== Metabolites and lipids in liver of sedentary adult female F344 rats, reversed-phase positive-mode LC-MS ==

Liver was taken from adult female Fischer 344 rats, six months old at the start of the study, that served as sedentary controls in an eight-week endurance treadmill training study. On five days a week they sat for 15 minutes on a stationary treadmill, mirroring the training group's handling. Powdered tissue was extracted and analysed by untargeted reversed-phase liquid chromatography with positive-mode electrospray, which favours lipids such as phosphatidylcholines and acylcarnitines along with amino acids and other polar metabolites.

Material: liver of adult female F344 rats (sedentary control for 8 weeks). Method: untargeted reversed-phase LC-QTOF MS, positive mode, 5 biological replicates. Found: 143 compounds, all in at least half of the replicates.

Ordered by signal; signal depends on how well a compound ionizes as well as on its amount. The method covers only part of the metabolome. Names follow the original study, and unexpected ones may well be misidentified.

1. CAR 18:0
2. PC 34:1
3. PC 40:6
4. LPC 16:0
5. CAR 18:1
6. PC 38:6
7. CAR 16:0
8. Glycocholic acid
9. LPC 20:4
10. LPC 18:1
11. PC 36:2
12. DG 34:2
13. PC 34:2
14. LPC 18:2
15. CAR 2:0
16. PC 32:0
17. CAR 14:0
18. PC 36:4
19. CAR 4:0
20. DG 36:3
21. CAR 16:1
22. DG 34:1
23. PC 34:3
24. PC 34:4
25. PC 36:3
26. CAR 3:0
27. PC 32:2
28. Nicotinamide
29. PC 32:1
30. Valine
31. Glycerophosphocholine
32. SM 42:2;O2
33. CAR 14:1
34. LPC 20:3
35. CAR 12:0
36. LPC 17:0
37. Choline
38. PC 35:2
39. Hypoxanthine
40. Sphinganine (C16)
41. CAR 16:2
42. SM 42:1;O2
43. Deoxyguanosine
44. SM 40:1;O2
45. SM 34:2;O2
46. SM 36:1;O2
47. CAR 5:0
48. CAR 14:2
49. LPC 16:1
50. CAR 20:0
51. MG 18:1
52. PC 40:8
53. Cholesterol
54. PC 28:0
55. Pyroglutamic acid
56. DG 18:1_18:1
57. CAR 6:0
58. CAR 12:1
59. Guanine
60. CAR 4:0;OH
61. LPE 18:0
62. MG 16:0
63. CAR 10:0
64. CAR 5:0;OH
65. LPC 20:0
66. CAR 18:2
67. Proline
68. SM 32:1;O2
69. LPC 14:0
70. PC 33:2
71. CAR 16:3
72. Inosine
73. LPC 15:0
74. GMP
75. 5'-Methylthioadenosine
76. Tryptophan
77. CAR 8:0
78. DG 32:1
79. SM 36:2;O2
80. DG 32:0
81. LPE 18:2
82. Uric acid
83. Pantothenic acid
84. Leucine
85. Creatine
86. Uracil
87. Sphingosine 1-phosphate
88. PC 30:0
89. Glycochenodeoxycholic acid
90. alpha-Tocopherol
91. PC 35:3
92. Phe-Trp
93. Urobilin
94. Glucose
95. Sphinganine
96. gamma-Glutamylleucine
97. Glutamine
98. Isoleucine
99. CAR 10:1
100. N-Lauroylglycine
101. Citric acid
102. FA 12:0;NH2
103. CAR 8:1
104. Spermidine
105. Aminobutyric acid
106. CAR 11:0
107. Cytidine
108. FA 18:2
109. Serotonin
110. Pro-Phe
111. Phenylalanine
112. Methionine
113. CAR 8:0;OH
114. CAR 9:0
115. Ile-Pro or Leu-Pro
116. CAR 10:0;OH
117. Indole-3-propionic acid
118. Pyridoxamine
119. Kynurenine
120. Dimethylglycine
121. Deoxycholic acid
122. N2,N2-Dimethylguanosine
123. 1-Methyluric acid
124. Glu-Phe
125. Leucine or Isoleucine
126. Sphingosine: found in 4 of 5
127. gamma-Glutamylisoleucine
128. SM 35:1;O2
129. N-Acetylleucine
130. Spermine
131. Indoleacetic acid
132. Bilirubin
133. CAR 5:1
134. 5-Hydroxytryptophan
135. N-Acetyllysine
136. Hippuric acid
137. Thyroxine
138. Ala-Leu
139. Mesobilirubinogen: found in 4 of 5
140. Ile-Val
141. 2-Aminocaprylic acid
142. gamma-Glutamylmethionine
143. Ser-Leu

Long-chain acylcarnitines (CAR 18:0, 18:1 and 16:0), which carry fatty acids into mitochondria for beta-oxidation, sit near the top alongside major phosphatidylcholine and lysophosphatidylcholine species. Glycocholic acid, a glycine-conjugated bile acid made by hepatocytes, is also prominent. Ionisation efficiency differs widely between compound classes, so rank order reflects detector response as much as actual amount.